# XBP1 – X-box-binding protein 1, Homo sapiens

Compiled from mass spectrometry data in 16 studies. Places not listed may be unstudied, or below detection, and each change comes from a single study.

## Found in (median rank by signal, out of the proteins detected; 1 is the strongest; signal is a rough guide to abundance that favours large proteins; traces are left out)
- prostate cancer cells  no. 930 of 2000 (1 study)
- SiHa cells (Homo sapiens with Human papillomavirus type 16)  no. 2300 of 3900 (1 study)
- HFFF-TERT fibroblasts (Homo sapiens with human cytomegalovirus)  no. 2900 of 5800 (1 study)
- mammary xenograft tumor (Homo sapiens with Mus musculus)  no. 4200 of 8100 (1 study)
- VL-17A cells  no. 3700 of 6100 (1 study)

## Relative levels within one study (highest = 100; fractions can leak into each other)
- MDA-MB-453 cells 100, SUM185PE cells 46, HCC1937 cells 32, HCC2157 cells 31, down to MDA-MB-231 cells 26

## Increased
- human Calu-3 lung adenocarcinoma cells; ancestral SARS-CoV-2 (3 days) vs UV-inactivated ancestral virus: 1.4× (n=3)
- human Calu-3 lung adenocarcinoma cells; ancestral SARS-CoV-2 (3 days) vs not infected: 1.4× (n=3)
- human Calu-3 lung adenocarcinoma cells; alpha variant SARS-CoV-2 (3 days) vs not infected: 1.4× (n=3)
- human HEK293T cells; cysteine-free medium vs complete medium (24 h): 1.5× (n=4)
- human HEK293T cells; 10-fold excess cysteine vs complete medium (24 h): 3.3× (n=4)
- human HEK293T cells; MG132 vs DMSO in complete medium: 3.8× (n=4)
- human HEK293T cells; MG132 vs DMSO in cysteine-free medium: 8.6× (n=4)
- human HepG2 hepatoma cells; diclofenac plus interleukin-6 vs interleukin-6 alone: 6.9× (n=3)
- human IMR90 lung fibroblasts; 8 uM Bortezomib (4 h) vs untreated, proliferative cells: quantified only in Prolif. + Bortezomib (n=4)
- human IMR90 lung fibroblasts; 8 uM Bortezomib (4 h) vs untreated, senescent cells: quantified only in Senescent + Bortezomib (n=4)
- human KASUMI-10 acute lymphoblastic leukemia cells; triciribine (6 h) vs DMSO (6 h): 1.4× (n=4)
- human OPM2 multiple myeloma cells; 100 nM carfilzomib (4 h) vs DMSO: 2.7× (n=3)
- human OPM2 multiple myeloma cells; 3 nM carfilzomib (16 h) vs DMSO: 1.9× (n=3)
- human RPE1 cells arrested in G1 with palbociclib; palbociclib 6 days vs 2 days: 1.3× (n=3)

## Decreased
- human HEK293T cells; MLN4924 vs DMSO in complete medium: 2.7× (n=4)
- human LNCaP cells; compound T (48 h) vs DMSO: 1.6× (n=3)
- human VL-17A cells (HepG2 derivative overexpressing alcohol dehydrogenase and CYP2E1); 100 mM ethanol for 48 h vs untreated: 2.1× (n=5)

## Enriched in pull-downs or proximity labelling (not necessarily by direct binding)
- streptavidin pull-downs from ER membrane fractions of human HEK293T cells treated with oleic acid; TurboID-TMEM120A vs TurboID-NES: 6.2× (n=3)

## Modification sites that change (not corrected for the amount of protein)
- S47 phosphorylation (P17861): human RPE-1 retinal pigment epithelial cells; DYRK1A(WT)-SFB overexpression vs parental: 2× higher (n=4)
- S47 phosphorylation (P17861): human RPE-1 retinal pigment epithelial cells; kinase-dead DYRK1A(K188R)-SFB vs wild-type DYRK1A-SFB overexpression: 1.8× lower (n=4)